Small molecules identified in mouse liver after oral bile acid gavage

Mice were given bile acids or vehicle by oral gavage and their livers were extracted and analysed by reverse-phase LC-MS/MS. The bile acids included cholic acid conjugated to glycine or taurine, the usual conjugates in mammals, and less common conjugates of cholic acid with other amino acids such as leucine and phenylalanine. Compounds were named by matching fragment spectra to reference libraries, so the list covers only metabolites that ionise well and have library spectra.

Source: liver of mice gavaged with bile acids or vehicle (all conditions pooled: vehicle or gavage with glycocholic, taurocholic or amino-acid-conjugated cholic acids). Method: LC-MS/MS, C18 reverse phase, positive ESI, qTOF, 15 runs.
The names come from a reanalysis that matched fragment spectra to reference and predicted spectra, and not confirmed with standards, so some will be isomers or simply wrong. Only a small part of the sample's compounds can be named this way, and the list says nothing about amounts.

Compound,Runs identified in
5-Methyltetrahydrofolic acid,14/15
3'-Dephosphocoenzyme A,10/15
Tryptophan,6/15
N6-Succinyl-AMP,5/15
Riboflavin,3/15

Most of the matched compounds are vitamin-derived cofactors or their precursors. 5-Methyltetrahydrofolate is the main circulating and stored form of folate, riboflavin is the precursor of FMN and FAD, and dephospho-CoA is the last intermediate in coenzyme A synthesis. N6-succinyl-AMP (adenylosuccinate) is an intermediate in purine nucleotide synthesis.